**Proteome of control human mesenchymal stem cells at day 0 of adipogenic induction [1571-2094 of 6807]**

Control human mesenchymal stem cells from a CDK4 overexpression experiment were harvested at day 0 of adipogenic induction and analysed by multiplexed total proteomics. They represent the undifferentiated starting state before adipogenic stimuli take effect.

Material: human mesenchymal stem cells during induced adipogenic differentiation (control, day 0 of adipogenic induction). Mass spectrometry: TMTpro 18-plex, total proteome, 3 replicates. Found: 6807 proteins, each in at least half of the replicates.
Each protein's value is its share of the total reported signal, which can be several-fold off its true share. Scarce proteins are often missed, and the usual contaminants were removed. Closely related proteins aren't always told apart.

gene name	protein	amount (%)
RECK	Reversion-inducing cysteine-rich protein with Kazal motifs	0.016
TMEM109	Voltage-gated monoatomic cation channel TMEM109	0.016
SET	Protein SET	0.016
AUP1	Lipid droplet-regulating VLDL assembly factor AUP1	0.016
AP1M1	AP-1 complex subunit mu-1	0.016
ATXN2	Ataxin-2	0.016
LPP	Lipoma-preferred partner	0.016
RRP7A	Ribosomal RNA-processing protein 7 homolog A	0.016
S100A4	Protein S100-A4	0.016
PURA	Transcriptional activator protein Pur-alpha	0.016
SENP3	Sentrin-specific protease 3	0.016
FAHD1	Oxaloacetate tautomerase FAHD1, mitochondrial	0.016
CAPN5	Calpain-5	0.016
ZNF598	E3 ubiquitin-protein ligase ZNF598	0.016
S100A16	Protein S100-A16	0.016
LRRC17	Leucine-rich repeat-containing protein 17	0.016
NDUFA5	NADH dehydrogenase [ubiquinone] 1 alpha subcomplex subunit 5	0.016
SNX2	Sorting nexin-2	0.016
FUT8	Alpha-(1,6)-fucosyltransferase	0.016
TMSB10	Thymosin beta-10	0.016
MAN2A1	Alpha-mannosidase 2	0.016
TMX2	Thioredoxin-related transmembrane protein 2	0.016
EWSR1	RNA-binding protein EWS	0.016
NHP2	H/ACA ribonucleoprotein complex subunit 2	0.016
SGPL1	Sphingosine-1-phosphate lyase 1	0.016
ASNS	Asparagine synthetase [glutamine-hydrolyzing]	0.016
NUDT21	Cleavage and polyadenylation specificity factor subunit 5	0.016
LIG3	DNA ligase 3	0.016
EHD1	EH domain-containing protein 1	0.016
CDC42	Cell division control protein 42 homolog	0.016
EHD2	EH domain-containing protein 2	0.016
WASL	Actin nucleation-promoting factor WASL	0.016
PWP2	Periodic tryptophan protein 2 homolog	0.016
SEC24B	Protein transport protein Sec24B	0.016
NID1	Nidogen-1	0.016
HIBCH	3-hydroxyisobutyryl-CoA hydrolase, mitochondrial	0.016
DYNC1LI1	Cytoplasmic dynein 1 light intermediate chain 1	0.016
LRCH4	Leucine-rich repeat and calponin homology domain-containing protein 4	0.016
NCEH1	Neutral cholesterol ester hydrolase 1	0.016
PTPN23	Tyrosine-protein phosphatase non-receptor type 23	0.016
CRNKL1	Crooked neck-like protein 1	0.016
MRRF	Ribosome-recycling factor, mitochondrial	0.016
MFN2	Mitofusin-2	0.016
ABHD16A	Phosphatidylserine lipase ABHD16A	0.016
TRAM1	Translocating chain-associated membrane protein 1	0.016
VASP	Vasodilator-stimulated phosphoprotein	0.016
GNA13	Guanine nucleotide-binding protein subunit alpha-13	0.016
BPTF	Nucleosome-remodeling factor subunit BPTF	0.016
GPSM1	G-protein-signaling modulator 1	0.016
WLS	Protein wntless homolog	0.016
ZC3H15	Zinc finger CCCH domain-containing protein 15	0.016
MTA3	Metastasis-associated protein MTA3	0.016
BCAS2	Pre-mRNA-splicing factor SPF27	0.016
GREM1	Gremlin-1	0.016
TOMM40	Mitochondrial import receptor subunit TOM40 homolog	0.016
STARD9	StAR-related lipid transfer protein 9	0.016
RHOA	Transforming protein RhoA	0.016
CEP290	Centrosomal protein of 290 kDa	0.016
PPP1CA	Serine/threonine-protein phosphatase PP1-alpha catalytic subunit	0.016
RBM10	RNA-binding protein 10	0.016
DIAPH1	Protein diaphanous homolog 1	0.016
APEH	Acylamino-acid-releasing enzyme	0.016
VAT1	Synaptic vesicle membrane protein VAT-1 homolog	0.016
TM9SF3	Transmembrane 9 superfamily member 3	0.016
KIAA1217	Sickle tail protein homolog	0.016
CHMP4B	Charged multivesicular body protein 4b	0.016
NPEPPS	Puromycin-sensitive aminopeptidase	0.016
PYGL	Glycogen phosphorylase, liver form	0.016
DCAF13	DDB1- and CUL4-associated factor 13	0.016
LPXN	Leupaxin	0.016
CUL3	Cullin-3	0.016
CELF1	CUGBP Elav-like family member 1	0.016
RFTN1	Raftlin	0.016
LLGL1	Lethal(2) giant larvae protein homolog 1	0.016
CDV3	Protein CDV3 homolog	0.016
HIP1R	Huntingtin-interacting protein 1-related protein	0.016
PURB	Transcriptional regulator protein Pur-beta	0.016
PHF3	PHD finger protein 3	0.016
LGMN	Legumain	0.016
GNS	N-acetylglucosamine-6-sulfatase	0.016
UBA52	Ubiquitin-ribosomal protein eL40 fusion protein	0.016
RAE1	mRNA export factor RAE1	0.016
UBE2L3	Ubiquitin-conjugating enzyme E2 L3	0.016
PSMD5	26S proteasome non-ATPase regulatory subunit 5	0.016
SRSF9	Serine/arginine-rich splicing factor 9	0.016
ZMYND8	MYND-type zinc finger-containing chromatin reader ZMYND8	0.016
SIN3A	Paired amphipathic helix protein Sin3a	0.016
LOX	Protein-lysine 6-oxidase	0.016
OGFR	Opioid growth factor receptor	0.016
CWC25	Pre-mRNA-splicing factor CWC25 homolog	0.016
B3GAT3	Galactosylgalactosylxylosylprotein 3-beta-glucuronosyltransferase 3	0.016
MRPL39	Large ribosomal subunit protein mL39	0.016
CSRP1	Cysteine and glycine-rich protein 1	0.016
ALG2	Alpha-1,3/1,6-mannosyltransferase ALG2	0.016
NIPBL	Nipped-B-like protein	0.016
PXN	Paxillin	0.016
AIMP1	Aminoacyl tRNA synthase complex-interacting multifunctional protein 1	0.016
ST13	Hsc70-interacting protein	0.016
ACTR1A	Alpha-centractin	0.016
CTSZ	Cathepsin Z	0.016
THOC5	THO complex subunit 5	0.015
STRAP	Serine-threonine kinase receptor-associated protein	0.015
NUP35	Nucleoporin NUP35	0.015
ABCF3	ATP-binding cassette sub-family F member 3	0.015
ATRX	Transcriptional regulator ATRX	0.015
PSMB6	Proteasome subunit beta type-6	0.015
NDUFB7	NADH dehydrogenase [ubiquinone] 1 beta subcomplex subunit 7	0.015
ARHGEF17	Rho guanine nucleotide exchange factor 17	0.015
PSAT1	Phosphoserine aminotransferase	0.015
TNIP1	TNFAIP3-interacting protein 1	0.015
PSMA2	Proteasome subunit alpha type-2	0.015
APEX1	DNA repair nuclease/redox regulator APEX1	0.015
ADAMTSL4	ADAMTS-like protein 4	0.015
CTNNBL1	Beta-catenin-like protein 1	0.015
SPCS2	Signal peptidase complex subunit 2	0.015
PLXNA1	Plexin-A1	0.015
MMP2	72 kDa type IV collagenase	0.015
ARPC5	Actin-related protein 2/3 complex subunit 5	0.015
CPSF7	Cleavage and polyadenylation specificity factor subunit 7	0.015
RNMT	mRNA cap guanine-N(7) methyltransferase	0.015
OS9	Protein OS-9	0.015
GSPT1	Eukaryotic peptide chain release factor GTP-binding subunit ERF3A	0.015
XPNPEP3	Xaa-Pro aminopeptidase 3	0.015
ARHGEF40	Rho guanine nucleotide exchange factor 40	0.015
ATP6V1E1	V-type proton ATPase subunit E 1	0.015
TREX1	Three-prime repair exonuclease 1	0.015
ERCC5	DNA excision repair protein ERCC-5	0.015
PARN	Poly(A)-specific ribonuclease PARN	0.015
ATAD3B	ATPase family AAA domain-containing protein 3B	0.015
TIMP2	Metalloproteinase inhibitor 2	0.015
VTI1A	Vesicle transport through interaction with t-SNAREs homolog 1A	0.015
TSR1	Pre-rRNA-processing protein TSR1 homolog	0.015
FXR1	RNA-binding protein FXR1	0.015
MBD3	Methyl-CpG-binding domain protein 3	0.015
DHX16	Pre-mRNA-splicing factor ATP-dependent RNA helicase DHX16	0.015
BNIP1	Vesicle transport protein SEC20	0.015
NDUFB8	NADH dehydrogenase [ubiquinone] 1 beta subcomplex subunit 8, mitochondrial	0.015
ATP5PF	ATP synthase peripheral stalk subunit F6, mitochondrial	0.015
SPR	Sepiapterin reductase	0.015
PSMD9	26S proteasome non-ATPase regulatory subunit 9	0.015
FADS2	Acyl-CoA 6-desaturase	0.015
ANP32A	Acidic leucine-rich nuclear phosphoprotein 32 family member A	0.015
CHPF2	Chondroitin sulfate glucuronyltransferase	0.015
MRPL37	Large ribosomal subunit protein mL37	0.015
MAN2B1	Lysosomal alpha-mannosidase	0.015
SPTLC3	Serine palmitoyltransferase 3	0.015
MRPS34	Small ribosomal subunit protein mS34	0.015
MRPL4	Large ribosomal subunit protein uL4m	0.015
GCDH	Glutaryl-CoA dehydrogenase, mitochondrial	0.015
DDX41	Probable ATP-dependent RNA helicase DDX41	0.015
MLEC	Malectin	0.015
HLA-C	HLA class I histocompatibility antigen, C alpha chain	0.015
RBM15	RNA-binding protein 15	0.015
CPS1	Carbamoyl-phosphate synthase [ammonia], mitochondrial	0.015
ADD1	Alpha-adducin	0.015
RALA	Ras-related protein Ral-A	0.015
DAB2	Disabled homolog 2	0.015
MRPL44	Large ribosomal subunit protein mL44	0.015
SMC4	Structural maintenance of chromosomes protein 4	0.015
RABEP2	Rab GTPase-binding effector protein 2	0.015
DERL1	Derlin-1	0.015
MPHOSPH8	M-phase phosphoprotein 8	0.015
TIAL1	Nucleolysin TIAR	0.015
ENPP1	Ectonucleotide pyrophosphatase/phosphodiesterase family member 1	0.015
GATAD2B	Transcriptional repressor p66-beta	0.015
PQBP1	Polyglutamine-binding protein 1	0.015
ABAT	4-aminobutyrate aminotransferase, mitochondrial	0.015
ATP6V0D1	V-type proton ATPase subunit d 1	0.015
TUT7	Terminal uridylyltransferase 7	0.015
CFH	Complement factor H	0.015
MTHFD2	Bifunctional methylenetetrahydrofolate dehydrogenase/cyclohydrolase, mitochondrial	0.015
HBS1L	HBS1-like protein	0.015
LMAN2	Vesicular integral-membrane protein VIP36	0.015
STAT2	Signal transducer and activator of transcription 2	0.015
MFGE8	Lactadherin	0.015
PABPC1	Polyadenylate-binding protein 1	0.015
RBM17	Splicing factor 45	0.015
H2AZ1	Histone H2A.Z	0.015
SH3BP1	SH3 domain-binding protein 1	0.015
HNRNPH1	Heterogeneous nuclear ribonucleoprotein H	0.015
AP2A2	AP-2 complex subunit alpha-2	0.015
FASTKD5	FAST kinase domain-containing protein 5, mitochondrial	0.015
TUBB	Tubulin beta chain	0.015
GALNT7	N-acetylgalactosaminyltransferase 7	0.015
RPRD1B	Regulation of nuclear pre-mRNA domain-containing protein 1B	0.015
ADH5	Alcohol dehydrogenase class-3	0.015
HDGF	Hepatoma-derived growth factor	0.015
CPSF2	Cleavage and polyadenylation specificity factor subunit 2	0.015
NPC1	NPC intracellular cholesterol transporter 1	0.015
ERLEC1	Endoplasmic reticulum lectin 1	0.015
PRKCD	Protein kinase C delta type	0.015
OTUD4	OTU domain-containing protein 4	0.015
ROBO1	Roundabout homolog 1	0.015
TAOK2	Serine/threonine-protein kinase TAO2	0.015
FBLN2	Fibulin-2	0.015
FHL3	Four and a half LIM domains protein 3	0.015
SCAMP3	Secretory carrier-associated membrane protein 3	0.015
NCBP3	Nuclear cap-binding protein subunit 3	0.015
MIF	Macrophage migration inhibitory factor	0.015
ATP1B3	Sodium/potassium-transporting ATPase subunit beta-3	0.015
FNBP4	Formin-binding protein 4	0.015
TEX264	Testis-expressed protein 264	0.015
SNAP23	Synaptosomal-associated protein 23	0.015
RHOG	Rho-related GTP-binding protein RhoG	0.015
ARPC1A	Actin-related protein 2/3 complex subunit 1A	0.015
TOM1	Target of Myb1 membrane trafficking protein	0.015
ARGLU1	Arginine and glutamate-rich protein 1	0.015
PSME2	Proteasome activator complex subunit 2	0.015
NOSIP	Nitric oxide synthase-interacting protein	0.015
BSG	Basigin	0.015
CEP131	Centrosomal protein of 131 kDa	0.014
TRIP10	Cdc42-interacting protein 4	0.014
DDAH1	N(G),N(G)-dimethylarginine dimethylaminohydrolase 1	0.014
SLIT2	Slit homolog 2 protein	0.014
RAB8B	Ras-related protein Rab-8B	0.014
HNRNPLL	Heterogeneous nuclear ribonucleoprotein L-like	0.014
EIF4A2	Eukaryotic initiation factor 4A-II	0.014
MCL1	Induced myeloid leukemia cell differentiation protein Mcl-1	0.014
PBRM1	Protein polybromo-1	0.014
TGFBR2	TGF-beta receptor type-2	0.014
SAE1	SUMO-activating enzyme subunit 1	0.014
PFAS	Phosphoribosylformylglycinamidine synthase	0.014
SNX9	Sorting nexin-9	0.014
NUP160	Nuclear pore complex protein Nup160	0.014
LSM4	U6 snRNA-associated Sm-like protein LSm4	0.014
SARS2	Serine--tRNA ligase, mitochondrial	0.014
WDR12	Ribosome biogenesis protein WDR12	0.014
USP36	Ubiquitin carboxyl-terminal hydrolase 36	0.014
DECR2	Peroxisomal 2,4-dienoyl-CoA reductase [(3E)-enoyl-CoA-producing]	0.014
LMCD1	LIM and cysteine-rich domains protein 1	0.014
MRPS7	Small ribosomal subunit protein uS7m	0.014
NAA10	N-alpha-acetyltransferase 10	0.014
SERPINB6	Serpin B6	0.014
AFF4	AF4/FMR2 family member 4	0.014
YTHDC2	3'-5' RNA helicase YTHDC2	0.014
NDUFV2	NADH dehydrogenase [ubiquinone] flavoprotein 2, mitochondrial	0.014
PPP3CA	Protein phosphatase 3 catalytic subunit alpha	0.014
UBE2L6	Ubiquitin/ISG15-conjugating enzyme E2 L6	0.014
RABL3	Rab-like protein 3	0.014
PPWD1	Peptidylprolyl isomerase domain and WD repeat-containing protein 1	0.014
ACTL6A	Actin-like protein 6A	0.014
SRSF6	Serine/arginine-rich splicing factor 6	0.014
ATP6V1G1	V-type proton ATPase subunit G 1	0.014
ACAD9	Complex I assembly factor ACAD9, mitochondrial	0.014
GOLPH3	Golgi phosphoprotein 3	0.014
AP1B1	AP-1 complex subunit beta-1	0.014
PAPSS1	Bifunctional 3'-phosphoadenosine 5'-phosphosulfate synthase 1	0.014
HNRNPH2	Heterogeneous nuclear ribonucleoprotein H2	0.014
TACO1	Translational activator of cytochrome c oxidase 1	0.014
SPATS2	Spermatogenesis-associated serine-rich protein 2	0.014
BDH1	D-beta-hydroxybutyrate dehydrogenase, mitochondrial	0.014
TPM2	Tropomyosin beta chain	0.014
SIN3B	Paired amphipathic helix protein Sin3b	0.014
HEXA	Beta-hexosaminidase subunit alpha	0.014
M6PR	Cation-dependent mannose-6-phosphate receptor	0.014
HERC2	E3 ubiquitin-protein ligase HERC2	0.014
DNAJB1	DnaJ homolog subfamily B member 1	0.014
ITGB3	Integrin beta-3	0.014
KRIT1	Krev interaction trapped protein 1	0.014
CHMP2A	Charged multivesicular body protein 2a	0.014
PCYOX1	Prenylcysteine oxidase 1	0.014
GCC1	GRIP and coiled-coil domain-containing protein 1	0.014
RPS27A	Ubiquitin-ribosomal protein eS31 fusion protein	0.014
NUP107	Nuclear pore complex protein Nup107	0.014
PRMT5	Protein arginine N-methyltransferase 5	0.014
TPT1	Translationally-controlled tumor protein	0.014
DPM1	Dolichol-phosphate mannosyltransferase subunit 1	0.014
PIEZO1	Piezo-type mechanosensitive ion channel component 1	0.014
CTSA	Lysosomal protective protein	0.014
LYPLA1	Acyl-protein thioesterase 1	0.014
FOXK1	Forkhead box protein K1	0.014
BRPF3	Bromodomain and PHD finger-containing protein 3	0.014
GID8	Glucose-induced degradation protein 8 homolog	0.014
LTBP2	Latent-transforming growth factor beta-binding protein 2	0.014
STK3	Serine/threonine-protein kinase 3	0.014
MIX23	Protein MIX23	0.014
RIF1	Telomere-associated protein RIF1	0.014
GRN	Progranulin	0.014
DDX60L	Probable ATP-dependent RNA helicase DDX60-like	0.014
DNAH8	Dynein axonemal heavy chain 8	0.014
TRA2B	Transformer-2 protein homolog beta	0.014
PSMD14	26S proteasome non-ATPase regulatory subunit 14	0.014
SRRM1	Serine/arginine repetitive matrix protein 1	0.014
KPNA6	Importin subunit alpha-7	0.014
AK3	GTP:AMP phosphotransferase AK3, mitochondrial	0.014
TWF1	Twinfilin-1	0.014
LRP10	Low-density lipoprotein receptor-related protein 10	0.014
SLC1A5	Neutral amino acid transporter B(0)	0.014
ADAM17	Disintegrin and metalloproteinase domain-containing protein 17	0.014
NEK9	Serine/threonine-protein kinase Nek9	0.014
LTA4H	Leukotriene A-4 hydrolase	0.014
CPSF4	Cleavage and polyadenylation specificity factor subunit 4	0.014
UBR5	E3 ubiquitin-protein ligase UBR5	0.014
SEC62	Translocation protein SEC62	0.014
CBS	Cystathionine beta-synthase	0.014
CORO2B	Coronin-2B	0.014
SRSF10	Serine/arginine-rich splicing factor 10	0.014
MCM4	DNA replication licensing factor MCM4	0.014
PSMB2	Proteasome subunit beta type-2	0.014
LIMS1	LIM and senescent cell antigen-like-containing domain protein 1	0.014
GSS	Glutathione synthetase	0.014
MINPP1	Multiple inositol polyphosphate phosphatase 1	0.014
RBCK1	RanBP-type and C3HC4-type zinc finger-containing protein 1	0.014
LAS1L	Ribosomal biogenesis protein LAS1L	0.014
CUL5	Cullin-5	0.014
RBM22	Pre-mRNA-splicing factor RBM22	0.014
XPC	DNA repair protein complementing XP-C cells	0.014
PELP1	Proline-, glutamic acid- and leucine-rich protein 1	0.014
EXD2	Exonuclease 3'-5' domain-containing protein 2	0.014
CSTF2	Cleavage stimulation factor subunit 2	0.014
ISCU	Iron-sulfur cluster assembly enzyme ISCU	0.014
IWS1	Protein IWS1 homolog	0.014
RPL36A	Large ribosomal subunit protein eL42	0.014
CPT1A	Carnitine O-palmitoyltransferase 1, liver isoform	0.014
SMC2	Structural maintenance of chromosomes protein 2	0.014
PDPR	Pyruvate dehydrogenase phosphatase regulatory subunit, mitochondrial	0.014
POP7	Ribonuclease P protein subunit p20	0.014
NUB1	NEDD8 ultimate buster 1	0.014
DTYMK	Thymidylate kinase	0.014
MAPK1	Mitogen-activated protein kinase 1	0.014
TPX2	Targeting protein for Xklp2	0.014
JCAD	Junctional cadherin 5-associated protein	0.014
CD55	Complement decay-accelerating factor	0.014
VPS4A	Vacuolar protein sorting-associated protein 4A	0.014
PGAM5	Serine/threonine-protein phosphatase PGAM5, mitochondrial	0.014
HECTD1	E3 ubiquitin-protein ligase HECTD1	0.014
FAM91A1	Protein FAM91A1	0.014
LAMA1	Laminin subunit alpha-1	0.014
DPF2	Zinc finger protein ubi-d4	0.014
MTPN	Myotrophin	0.014
TXN2	Thioredoxin, mitochondrial	0.013
ASH2L	Set1/Ash2 histone methyltransferase complex subunit ASH2	0.013
PPP1R7	Protein phosphatase 1 regulatory subunit 7	0.013
CSNK2A1	Casein kinase II subunit alpha	0.013
LUC7L2	Putative RNA-binding protein Luc7-like 2	0.013
RTN4	Reticulon-4	0.013
NUP188	Nucleoporin NUP188	0.013
VPS29	Vacuolar protein sorting-associated protein 29	0.013
FAM111A	Serine protease FAM111A	0.013
SLC25A13	Electrogenic aspartate/glutamate antiporter SLC25A13, mitochondrial	0.013
ZNF800	Zinc finger protein 800	0.013
KIRREL1	Kin of IRRE-like protein 1	0.013
CISD2	CDGSH iron-sulfur domain-containing protein 2	0.013
TMA16	Translation machinery-associated protein 16	0.013
WDR11	WD repeat-containing protein 11	0.013
RBM34	RNA-binding protein 34	0.013
NXF1	Nuclear RNA export factor 1	0.013
POLR2C	DNA-directed RNA polymerase II subunit RPB3	0.013
TOMM20	Mitochondrial import receptor subunit TOM20 homolog	0.013
SFSWAP	Splicing factor, suppressor of white-apricot homolog	0.013
VDAC3	Non-selective voltage-gated ion channel VDAC3	0.013
UBA2	SUMO-activating enzyme subunit 2	0.013
FABP3	Fatty acid-binding protein, heart	0.013
CLPB	Mitochondrial disaggregase	0.013
SURF4	Surfeit locus protein 4	0.013
POLDIP2	Polymerase delta-interacting protein 2	0.013
TM9SF4	Transmembrane 9 superfamily member 4	0.013
CFL2	Cofilin-2	0.013
UFD1	Ubiquitin recognition factor in ER-associated degradation protein 1	0.013
NBN	Nibrin	0.013
P3H4	Endoplasmic reticulum protein SC65	0.013
KPNA4	Importin subunit alpha-3	0.013
MOXD1	DBH-like monooxygenase protein 1	0.013
DYNC1I2	Cytoplasmic dynein 1 intermediate chain 2	0.013
PCM1	Pericentriolar material 1 protein	0.013
SMAP	Small acidic protein	0.013
SDF2	Stromal cell-derived factor 2	0.013
DDR2	Discoidin domain-containing receptor 2	0.013
PPAN	Suppressor of SWI4 1 homolog	0.013
ATP5ME	ATP synthase F(0) complex subunit e, mitochondrial	0.013
STAT6	Signal transducer and activator of transcription 6	0.013
TAPBP	Tapasin	0.013
COL8A1	Collagen alpha-1(VIII) chain	0.013
ARFGAP3	ADP-ribosylation factor GTPase-activating protein 3	0.013
MDK	Midkine	0.013
FAS	Tumor necrosis factor receptor superfamily member 6	0.013
MXRA7	Matrix-remodeling-associated protein 7	0.013
PCMT1	Protein-L-isoaspartate(D-aspartate) O-methyltransferase	0.013
FAU	Ubiquitin-like FUBI-ribosomal protein eS30 fusion protein	0.013
RSL24D1	Probable ribosome biogenesis protein RLP24	0.013
TOX4	TOX high mobility group box family member 4	0.013
WNK1	Serine/threonine-protein kinase WNK1	0.013
ZFC3H1	Zinc finger C3H1 domain-containing protein	0.013
PAK2	Serine/threonine-protein kinase PAK 2	0.013
DDX6	Probable ATP-dependent RNA helicase DDX6	0.013
CYP51A1	Lanosterol 14-alpha demethylase	0.013
AGPAT1	1-acyl-sn-glycerol-3-phosphate acyltransferase alpha	0.013
MRPS22	Small ribosomal subunit protein mS22	0.013
MYO7A	Unconventional myosin-VIIa	0.013
ALDH16A1	Aldehyde dehydrogenase family 16 member A1	0.013
RNF114	E3 ubiquitin-protein ligase RNF114	0.013
CEP250	Centrosome-associated protein CEP250	0.013
COPS4	COP9 signalosome complex subunit 4	0.013
GSTO1	Glutathione S-transferase omega-1	0.013
DDX39A	ATP-dependent RNA helicase DDX39A	0.013
NAV3	Neuron navigator 3	0.013
PDE12	2',5'-phosphodiesterase 12	0.013
MCM5	DNA replication licensing factor MCM5	0.013
MIA2	Melanoma inhibitory activity protein 2	0.013
MT2A	Metallothionein-2	0.013
MMAA	Methylmalonic aciduria type A protein, mitochondrial	0.013
BCKDHB	2-oxoisovalerate dehydrogenase subunit beta, mitochondrial	0.013
CYB5R1	NADH-cytochrome b5 reductase 1	0.013
CMTR1	Cap-specific mRNA (nucleoside-2'-O-)-methyltransferase 1	0.013
DSG2	Desmoglein-2	0.013
SMARCA2	SWI/SNF-related matrix-associated actin-dependent regulator of chromatin subfamily A member 2	0.013
MORF4L2	Mortality factor 4-like protein 2	0.013
OSBPL5	Oxysterol-binding protein-related protein 5	0.013
HNRNPH3	Heterogeneous nuclear ribonucleoprotein H3	0.013
JAK1	Tyrosine-protein kinase JAK1	0.013
CSK	Tyrosine-protein kinase CSK	0.013
OGA	Protein O-GlcNAcase	0.013
TMED7	Transmembrane emp24 domain-containing protein 7	0.013
ARHGEF12	Rho guanine nucleotide exchange factor 12	0.013
PLAUR	Urokinase plasminogen activator surface receptor	0.013
SNX1	Sorting nexin-1	0.013
TFIP11	Tuftelin-interacting protein 11	0.013
AKAP11	A-kinase anchor protein 11	0.013
CNOT2	CCR4-NOT transcription complex subunit 2	0.013
ZC3H7A	Zinc finger CCCH domain-containing protein 7A	0.013
RBM19	Probable RNA-binding protein 19	0.013
HARS2	Histidine--tRNA ligase, mitochondrial	0.013
ACAT2	Acetyl-CoA acetyltransferase, cytosolic	0.013
EHHADH	Peroxisomal bifunctional enzyme	0.013
CUL2	Cullin-2	0.013
CCDC137	Coiled-coil domain-containing protein 137	0.013
ZCCHC8	Zinc finger CCHC domain-containing protein 8	0.013
GRHPR	Glyoxylate reductase/hydroxypyruvate reductase	0.013
ALG11	GDP-Man:Man(3)GlcNAc(2)-PP-Dol alpha-1,2-mannosyltransferase	0.013
STX7	Syntaxin-7	0.013
PUS1	Pseudouridylate synthase 1 homolog	0.013
MDN1	Midasin	0.013
CNN3	Calponin-3	0.013
DSE	Dermatan-sulfate epimerase	0.013
EIF1	Eukaryotic translation initiation factor 1	0.013
SACS	Sacsin	0.013
MTIF2	Translation initiation factor IF-2, mitochondrial	0.013
MRPL16	Large ribosomal subunit protein uL16m	0.013
LATS1	Serine/threonine-protein kinase LATS1	0.013
TES	Testin	0.013
NSA2	Ribosome biogenesis protein NSA2 homolog	0.013
NDUFA2	NADH dehydrogenase [ubiquinone] 1 alpha subcomplex subunit 2	0.013
CHPF	Chondroitin sulfate synthase 2	0.013
GPAA1	GPI-anchor transamidase component GPAA1	0.013
MICU2	Calcium uptake protein 2, mitochondrial	0.013
ELOB	Elongin-B	0.013
CDCP1	CUB domain-containing protein 1	0.013
PCYT1A	Choline-phosphate cytidylyltransferase A	0.013
MARCKS	Myristoylated alanine-rich C-kinase substrate	0.013
GLO1	Lactoylglutathione lyase	0.013
FARP2	FERM, ARHGEF and pleckstrin domain-containing protein 2	0.013
ANGPTL4	Angiopoietin-related protein 4	0.013
PEX19	Peroxisomal biogenesis factor 19	0.013
GLIPR2	Golgi-associated plant pathogenesis-related protein 1	0.013
SNAP29	Synaptosomal-associated protein 29	0.013
METAP2	Methionine aminopeptidase 2	0.013
DNPEP	Aspartyl aminopeptidase	0.013
CDK4	Cyclin-dependent kinase 4	0.013
ACP2	Lysosomal acid phosphatase	0.013
RACGAP1	Rac GTPase-activating protein 1	0.013
ZBTB38	Zinc finger and BTB domain-containing protein 38	0.013
TACC2	Transforming acidic coiled-coil-containing protein 2	0.013
RAI1	Retinoic acid-induced protein 1	0.013
STAT3	Signal transducer and activator of transcription 3	0.013
CDH13	Cadherin-13	0.013
LGALS8	Galectin-8	0.013
SMG1	Serine/threonine-protein kinase SMG1	0.013
MYO10	Unconventional myosin-X	0.013
NAA50	N-alpha-acetyltransferase 50	0.013
PEBP1	Phosphatidylethanolamine-binding protein 1	0.013
UQCRQ	Cytochrome b-c1 complex subunit 8	0.013
RDH14	Retinol dehydrogenase 14	0.012
SHOC2	Leucine-rich repeat protein SHOC-2	0.012
TOMM34	Mitochondrial import receptor subunit TOM34	0.012
TMSB4X	Thymosin beta-4	0.012
ERBB2	Receptor tyrosine-protein kinase erbB-2	0.012
CROCC	Rootletin	0.012
TXNDC17	Thioredoxin domain-containing protein 17	0.012
MSRB2	Methionine-R-sulfoxide reductase B2, mitochondrial	0.012
SETD2	Histone-lysine N-methyltransferase SETD2	0.012
SIL1	Nucleotide exchange factor SIL1	0.012
BIN1	Myc box-dependent-interacting protein 1	0.012
WIZ	Protein Wiz	0.012
NUP43	Nucleoporin Nup43	0.012
RPRD2	Regulation of nuclear pre-mRNA domain-containing protein 2	0.012
DHX38	Pre-mRNA-splicing factor ATP-dependent RNA helicase PRP16	0.012
CHTOP	Chromatin target of PRMT1 protein	0.012
PGLS	6-phosphogluconolactonase	0.012
EFHD2	EF-hand domain-containing protein D2	0.012
LSM14A	Protein LSM14 homolog A	0.012
APLP2	Amyloid beta precursor like protein 2	0.012
TPD52L2	Tumor protein D54	0.012
FARSA	Phenylalanine--tRNA ligase alpha subunit	0.012
ZC3H11A	Zinc finger CCCH domain-containing protein 11A	0.012
KDSR	3-ketodihydrosphingosine reductase	0.012
PTDSS1	Phosphatidylserine synthase 1	0.012
CPD	Carboxypeptidase D	0.012
GADD45GIP1	Large ribosomal subunit protein mL64	0.012
C11orf98	Uncharacterized protein C11orf98	0.012
NUDT5	ADP-sugar pyrophosphatase	0.012
CARS1	Cysteine--tRNA ligase, cytoplasmic	0.012
FDPS	Farnesyl pyrophosphate synthase	0.012
TRMT1L	tRNA (guanine(27)-N(2))-dimethyltransferase	0.012
PDGFRA	Platelet-derived growth factor receptor alpha	0.012
TNFAIP3	Tumor necrosis factor alpha-induced protein 3	0.012
ITPR2	Inositol 1,4,5-trisphosphate-gated calcium channel ITPR2	0.012
CIRBP	Cold-inducible RNA-binding protein	0.012
PPAT	Amidophosphoribosyltransferase	0.012
ABI3BP	Target of Nesh-SH3	0.012
MRPS12	Small ribosomal subunit protein uS12m	0.012
SELENOF	Selenoprotein F	0.012
AQR	RNA helicase aquarius	0.012
VPS18	Vacuolar protein sorting-associated protein 18 homolog	0.012
PREB	Guanine nucleotide-exchange factor SEC12	0.012
EXOC7	Exocyst complex component 7	0.012
SEC13	Protein SEC13 homolog	0.012
MRPL46	Large ribosomal subunit protein mL46	0.012
POGLUT1	Protein O-glucosyltransferase 1	0.012
WDFY1	WD repeat and FYVE domain-containing protein 1	0.012
HAS1	Hyaluronan synthase 1	0.012
EMD	Emerin	0.012
TMEM131	Transmembrane protein 131	0.012
ZPR1	Zinc finger protein ZPR1	0.012
FBLN5	Fibulin-5	0.012